## MTRF1L (mitochondrial translational release factor 1-like), Equus caballus

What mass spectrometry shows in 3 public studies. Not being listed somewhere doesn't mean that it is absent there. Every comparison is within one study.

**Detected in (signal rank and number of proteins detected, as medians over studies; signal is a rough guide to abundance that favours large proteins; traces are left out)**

- left atrium | #1400 of 3100 (3 studies, 1300 to 2600)
- left ventricle | #1800 of 3600 (2 studies, 1200 to 2400)
- right atrium | #2100 of 3900 (2 studies, 1200 to 2900)
- right ventricle | #2500 of 4600 (1 study)